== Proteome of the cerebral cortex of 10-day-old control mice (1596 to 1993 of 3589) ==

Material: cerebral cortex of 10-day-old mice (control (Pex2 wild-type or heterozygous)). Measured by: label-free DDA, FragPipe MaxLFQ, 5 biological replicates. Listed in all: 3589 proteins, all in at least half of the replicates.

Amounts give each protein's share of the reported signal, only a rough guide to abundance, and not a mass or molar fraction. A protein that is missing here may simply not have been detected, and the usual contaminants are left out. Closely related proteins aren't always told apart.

1596. Gabra3	74 ppm
1597. Myo16	74 ppm, found in 4 of 5
1598. Vps4a	74 ppm
1599. Anxa2	74 ppm
1600. Hspa1b	74 ppm
1601. Dlgap4	74 ppm
1602. Eml2	74 ppm
1603. Lzic	73 ppm
1604. Nptxr	73 ppm
1605. Atp9a	73 ppm
1606. Arl2	73 ppm
1607. Eftud2	73 ppm
1608. Nrbp2	73 ppm
1609. Lmna	73 ppm
1610. Acot1	73 ppm
1611. Srgap3	73 ppm
1612. Rbm39	73 ppm
1613. Rlbp1	73 ppm
1614. Agpat3	73 ppm
1615. Rps6ka2	73 ppm
1616. Plaa	72 ppm
1617. Ap3m2	72 ppm
1618. Spcs2	72 ppm
1619. Acox1	72 ppm
1620. Gad1	72 ppm
1621. Denr	72 ppm
1622. Emc1	72 ppm
1623. Prpsap2	72 ppm
1624. Gabbr2	72 ppm
1625. Aldh9a1	72 ppm
1626. Tsg101	72 ppm
1627. Arsb	72 ppm
1628. Gart	72 ppm
1629. Ruvbl2	71 ppm
1630. Isyna1	71 ppm
1631. Hsdl1	71 ppm
1632. Cbfb	71 ppm
1633. Myo18a	71 ppm
1634. Arrb1	71 ppm
1635. Rnf14	71 ppm
1636. Mecp2	71 ppm
1637. Prepl	71 ppm
1638. Map4k4	71 ppm
1639. Ociad1	71 ppm
1640. Csnk2a2	71 ppm
1641. Shroom2	71 ppm
1642. Madd	71 ppm
1643. Znf326	71 ppm
1644. Nras	71 ppm, found in 4 of 5
1645. Chordc1	71 ppm
1646. Apba1	71 ppm
1647. Eif3h	71 ppm
1648. Ufd1	70 ppm
1649. Cpne4	70 ppm
1650. Tmpo	70 ppm
1651. Chga	70 ppm
1652. Dcaf7	70 ppm
1653. Abcd3	70 ppm
1654. Bpnt2	70 ppm, found in 4 of 5
1655. Stt3a	70 ppm
1656. Stt3b	70 ppm
1657. Rabep1	70 ppm
1658. Cbx5	70 ppm
1659. Rasgrp2	70 ppm
1660. Hepacam	70 ppm
1661. Armc10	70 ppm
1662. Shtn1	70 ppm
1663. Uchl5	69 ppm
1664. Rbfox3	69 ppm
1665. Uba2	69 ppm
1666. Txndc12	69 ppm
1667. Acadvl	69 ppm
1668. Anks1b	69 ppm
1669. Tubg2	69 ppm
1670. Actl6b	69 ppm
1671. Naa15	69 ppm
1672. Coasy	68 ppm
1673. Anxa7	68 ppm
1674. Eif1a	68 ppm
1675. Enoph1	68 ppm
1676. Pitpnb	68 ppm
1677. Eif6	68 ppm
1678. Prxl2b	68 ppm
1679. Galk1	68 ppm
1680. Ist1	68 ppm
1681. Wdr82	68 ppm
1682. Scg2	68 ppm
1683. Acadm	68 ppm
1684. Dpm1	67 ppm
1685. Lnpk	67 ppm
1686. Hsd17b10	67 ppm
1687. Ccdc88a	67 ppm
1688. Snrpa1	67 ppm
1689. Pls3	67 ppm
1690. Lsm8	67 ppm
1691. Purg	67 ppm
1692. Ahcyl2	67 ppm
1693. Golga2	67 ppm
1694. Vcl	67 ppm
1695. Prrt1	67 ppm
1696. Ass1	67 ppm
1697. Hexb	67 ppm
1698. Eif3m	66 ppm
1699. Pcca	66 ppm
1700. Snu13	66 ppm
1701. Mpp2	66 ppm
1702. Ppm1e	66 ppm, found in 3 of 5
1703. Nenf	66 ppm
1704. Mpi	66 ppm
1705. Ptk2b	66 ppm
1706. Arhgap35	66 ppm
1707. Olfm1	66 ppm
1708. Rae1	66 ppm
1709. Bzw2	65 ppm
1710. Iglon5	65 ppm
1711. Fbl	65 ppm
1712. Lsm4	65 ppm
1713. Fam171b	65 ppm
1714. Mcrip1	65 ppm
1715. Gabra2	65 ppm
1716. Sult4a1	65 ppm
1717. Carhsp1	65 ppm
1718. Sort1	65 ppm
1719. Paip1	65 ppm
1720. Ecpas	65 ppm
1721. Mapk9	65 ppm
1722. Slc4a10	65 ppm
1723. Mta1	65 ppm
1724. Chtop	65 ppm, found in 4 of 5
1725. Dcakd	65 ppm
1726. Acaa1a	64 ppm
1727. Serpine2	64 ppm
1728. Stam	64 ppm
1729. Rab31	64 ppm
1730. Ttll12	64 ppm
1731. Emc2	64 ppm
1732. Csnk2b	64 ppm
1733. Araf	64 ppm
1734. Camk2n1	64 ppm
1735. Dab2ip	64 ppm
1736. Uggt1	64 ppm
1737. Mgll	64 ppm
1738. Actr10	64 ppm
1739. Gabrb3	64 ppm
1740. Ppp6c	64 ppm
1741. Psmd9	64 ppm
1742. Bola2	63 ppm
1743. Gsta4	63 ppm
1744. Rap1a	63 ppm
1745. Akt3	63 ppm
1746. Rab9b	63 ppm
1747. Astn1	63 ppm
1748. Strn4	63 ppm
1749. Suclg2	63 ppm
1750. Mff	63 ppm
1751. Get4	63 ppm
1752. Pmm1	63 ppm
1753. Etf1	63 ppm
1754. Rapgef4	63 ppm
1755. Gpx1	63 ppm
1756. Rnps1	63 ppm
1757. Timm44	63 ppm
1758. Arhgef7	63 ppm
1759. Marchf5	63 ppm
1760. Gcsh	63 ppm
1761. Epb41l2	63 ppm
1762. Pde10a	63 ppm
1763. Cul1	63 ppm
1764. Fnbp1l	63 ppm
1765. Iars2	63 ppm
1766. Sestd1	63 ppm
1767. Ncln	62 ppm
1768. Synpo	62 ppm
1769. Micos13	62 ppm, found in 3 of 5
1770. Fech	62 ppm
1771. Trio	62 ppm
1772. Itfg1	62 ppm
1773. Ppp1r21	62 ppm
1774. Ppm1g	62 ppm
1775. Nploc4	62 ppm
1776. Sh3gl1	62 ppm
1777. Rbbp7	62 ppm
1778. Tpd52	62 ppm
1779. Clstn1	62 ppm
1780. Bri3bp	62 ppm
1781. Slc9a6	62 ppm
1782. Tagln2	62 ppm
1783. Rrbp1	62 ppm
1784. Rap2a	61 ppm
1785. Vps28	61 ppm
1786. Coro1b	61 ppm
1787. Pccb	61 ppm
1788. RO60	61 ppm
1789. Emc7	61 ppm
1790. Fry	61 ppm
1791. Rab5b	61 ppm
1792. Brsk1	61 ppm
1793. Sap18	61 ppm
1794. Lemd2	61 ppm, found in 3 of 5
1795. Scamp3	61 ppm
1796. Cdc42bpb	61 ppm
1797. Gnal	61 ppm
1798. Glg1	61 ppm
1799. Rabgap1	60 ppm
1800. Eif3g	60 ppm
1801. Agpat1	60 ppm
1802. Slc6a17	60 ppm
1803. Nectin2	60 ppm, found in 4 of 5
1804. Metap1	60 ppm
1805. Metap2	60 ppm
1806. Crkl	60 ppm
1807. Impdh2	60 ppm
1808. Tuba1c	60 ppm, found in 3 of 5
1809. Fhl1	60 ppm
1810. Qars1	60 ppm
1811. Ccar2	60 ppm
1812. Capn2	60 ppm
1813. Dnm2	60 ppm
1814. Vps11	60 ppm
1815. Mras	60 ppm
1816. Sbf1	60 ppm
1817. Manf	60 ppm
1818. Atp6ap2	60 ppm
1819. Cacnb1	60 ppm
1820. Hibadh	60 ppm
1821. Afg3l2	59 ppm
1822. Psmf1	59 ppm
1823. Nt5c3b	59 ppm
1824. Cyth3	59 ppm
1825. Sh3kbp1	59 ppm
1826. Nrxn2	59 ppm
1827. Ppp1r10	59 ppm
1828. Arxes1	59 ppm
1829. Stau2	59 ppm
1830. Cars1	59 ppm
1831. Shmt2	59 ppm
1832. Aldh3a2	59 ppm
1833. Tmx1	59 ppm
1834. Bola1	59 ppm
1835. Smpd3	58 ppm
1836. Ddx19a	58 ppm
1837. Aip	58 ppm
1838. Auh	58 ppm
1839. Far1	58 ppm
1840. Iars1	58 ppm
1841. Ndufb7	58 ppm
1842. Pakap	58 ppm
1843. Tprg1l	58 ppm, found in 4 of 5
1844. Hook3	58 ppm
1845. Clint1	58 ppm
1846. Atad1	58 ppm
1847. Kpna3	58 ppm
1848. Nt5c3a	58 ppm
1849. Lonp1	58 ppm
1850. Txndc5	58 ppm
1851. Eif1	58 ppm
1852. Samm50	57 ppm
1853. Rims1	57 ppm
1854. Mars1	57 ppm
1855. Clip1	57 ppm
1856. Eci1	57 ppm
1857. Hdac6	57 ppm
1858. Sez6l	57 ppm
1859. Itgb1	57 ppm
1860. Mapk8	57 ppm
1861. Tcea1	57 ppm
1862. Eipr1	57 ppm
1863. Sarm1	57 ppm
1864. Eif4g3	57 ppm
1865. Pcbp3	57 ppm
1866. Elp1	57 ppm
1867. Endod1	57 ppm
1868. Acsl4	57 ppm
1869. Ablim2	57 ppm
1870. Cpne2	57 ppm
1871. Acsf2	57 ppm
1872. Srp68	57 ppm
1873. Rbmx	57 ppm
1874. Plbd2	57 ppm
1875. Snap29	57 ppm
1876. Pde6d	56 ppm
1877. Nudt2	56 ppm
1878. Edf1	56 ppm
1879. Blvra	56 ppm
1880. Spcs1	56 ppm, found in 3 of 5
1881. Camk1	56 ppm
1882. Psd	56 ppm
1883. Eps15l1	56 ppm
1884. Sez6l2	56 ppm
1885. Akap9	56 ppm
1886. Psap	56 ppm
1887. Dip2b	56 ppm
1888. Pepd	56 ppm
1889. Arhgdib	56 ppm, found in 3 of 5
1890. Sec16a	56 ppm
1891. Rgs6	56 ppm
1892. Prpsap1	56 ppm
1893. Fam241b	56 ppm
1894. Cntnap2	56 ppm
1895. Ogfr	56 ppm
1896. Acad8	55 ppm
1897. Agrn	55 ppm
1898. Scai	55 ppm
1899. Snx4	55 ppm
1900. Sar1a	55 ppm
1901. Pdcd6ip	55 ppm
1902. Tsnax	55 ppm
1903. Raly	55 ppm
1904. Rwdd1	55 ppm
1905. Kiaa0513	55 ppm
1906. Mlec	55 ppm
1907. Mtx2	55 ppm
1908. Uba3	55 ppm
1909. Adam23	55 ppm
1910. Bcl2l13	55 ppm
1911. Sarnp	55 ppm
1912. Ide	55 ppm
1913. Gtpbp1	54 ppm
1914. Nfs1	54 ppm
1915. Fam169a	54 ppm
1916. Ptges2	54 ppm
1917. Tusc3	54 ppm
1918. Gde1	54 ppm
1919. Kif3a	54 ppm
1920. Tpm4	54 ppm
1921. Nrdc	54 ppm
1922. Bclaf1	54 ppm
1923. Cacna2d3	54 ppm
1924. Serpinb6	54 ppm
1925. Nme3	54 ppm
1926. Hm13	54 ppm
1927. Dcun1d1	54 ppm
1928. Hmgb2	54 ppm
1929. Wdr77	54 ppm
1930. Mat2b	54 ppm
1931. Rab8b	54 ppm
1932. Prickle2	53 ppm
1933. Fermt2	53 ppm
1934. Prpf8	53 ppm
1935. Lztfl1	53 ppm
1936. Plpp3	53 ppm
1937. Epn2	53 ppm
1938. Cracd	53 ppm
1939. Mta2	53 ppm
1940. Snx6	53 ppm
1941. Agap1	53 ppm
1942. Hapln1	53 ppm
1943. Hpcal1	53 ppm
1944. Pdxdc1	53 ppm
1945. Cep170b	53 ppm
1946. Grin1	53 ppm
1947. Exoc8	53 ppm
1948. Dnajc11	53 ppm
1949. Cul5	53 ppm
1950. Ncoa5	53 ppm
1951. Ptrh2	53 ppm, found in 4 of 5
1952. Cpd	53 ppm
1953. Tmem43	53 ppm
1954. Stxbp5	53 ppm
1955. Dpp10	52 ppm
1956. Fam136a	52 ppm, found in 4 of 5
1957. Sh3gl3	52 ppm
1958. Rsu1	52 ppm
1959. Dnmt3a	52 ppm
1960. Clcn6	52 ppm
1961. Ppt1	52 ppm
1962. Eml4	52 ppm
1963. Snf8	52 ppm
1964. Mark2	52 ppm
1965. Exoc4	52 ppm
1966. Aacs	52 ppm
1967. Ggt7	52 ppm
1968. Ppp1r2	52 ppm
1969. Map2k2	52 ppm
1970. Dek	52 ppm
1971. Smarca5	52 ppm
1972. Gnl1	52 ppm
1973. Lmtk2	52 ppm
1974. Pum1	52 ppm
1975. Pitpnm1	52 ppm
1976. Strn3	51 ppm
1977. Eif5b	51 ppm
1978. Rer1	51 ppm, found in 4 of 5
1979. Vps25	51 ppm
1980. Chd4	51 ppm
1981. Nagk	51 ppm
1982. Osbp	51 ppm
1983. Rnh1	51 ppm
1984. Adprs	51 ppm
1985. Gclm	51 ppm
1986. Arfip2	51 ppm
1987. Rab21	51 ppm
1988. Rpl22l1	51 ppm
1989. Pgrmc2	51 ppm
1990. Phactr1	51 ppm
1991. Usp15	51 ppm
1992. Golm2	51 ppm
1993. Mesd	51 ppm